Bos taurus EFL1 Elongation factor-like GTPase 1

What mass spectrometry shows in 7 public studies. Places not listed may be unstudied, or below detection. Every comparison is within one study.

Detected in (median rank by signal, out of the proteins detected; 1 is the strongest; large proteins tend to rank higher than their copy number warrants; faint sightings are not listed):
kidney: rank 1300 of 5200 (1 study)
myoblasts: rank 1400 of 4800 (1 study)
rumen epithelium: rank 1400 of 3000 (1 study)
MDBK cells (Bos taurus with Caprine alphaherpesvirus 1): rank 1900 of 3100 (1 study)
granulosa cells: rank 2200 of 4100 (1 study)
MDBK cells: rank 2000 of 3100 (1 study)
anterior pituitary: rank 2600 of 3800 (1 study)
arcuate nucleus: rank 2800 of 4300 (1 study)